== Arabidopsis thaliana At2g44710 – RNA-binding (RRM/RBD/RNP motifs) family protein ==

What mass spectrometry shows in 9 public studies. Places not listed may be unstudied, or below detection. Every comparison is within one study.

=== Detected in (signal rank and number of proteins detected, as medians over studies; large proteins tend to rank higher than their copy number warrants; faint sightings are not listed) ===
whole plant; no. 2300 of 10000 (1 study)
seedling; no. 3400 of 5800 (3 studies, 620 to 4100)

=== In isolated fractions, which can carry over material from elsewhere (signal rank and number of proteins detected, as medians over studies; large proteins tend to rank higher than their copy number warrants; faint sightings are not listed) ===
leaf, cell wall; no. 410 of 2300 (1 study)
root, plasma membrane; no. 990 of 4800 (1 study)

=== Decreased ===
Arabidopsis thaliana Col-0 plants | nitrogen starvation vs control with nitrogen | 1.7× (n=4)
Arabidopsis thaliana plants | carbon starvation vs control with carbon, in atg5 knockout | 2.7× (n=4)
Arabidopsis thaliana plants | nitrogen starvation vs control with nitrogen, in atg5 knockout | 5.6× (n=4)
Arabidopsis thaliana plants | nitrogen starvation vs control with nitrogen, in atg7 knockout | 9.5× (n=4)
Arabidopsis thaliana plants | nitrogen starvation vs control with nitrogen, in atg8 nine-gene mutant | quantified only in atg8 control (n=4)

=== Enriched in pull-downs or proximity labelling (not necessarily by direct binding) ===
streptavidin pull-downs from 10-day-old Arabidopsis thaliana seedlings | ACINUS-TurboID vs TurboID-YFP control | 38× (n=3)
streptavidin pull-downs from 10-day-old Arabidopsis thaliana seedlings | PININ-TurboID vs TurboID-YFP control | 78× (n=3)
streptavidin pull-downs from 10-day-old Arabidopsis thaliana seedlings | SR45-TurboID vs TurboID-YFP control | 18× (n=3)
streptavidin pull-downs from biotin-treated Arabidopsis thaliana seedlings expressing TurboID fusions | RSB-TurboID pull-down vs YFP-TurboID control | 9.6× (n=3)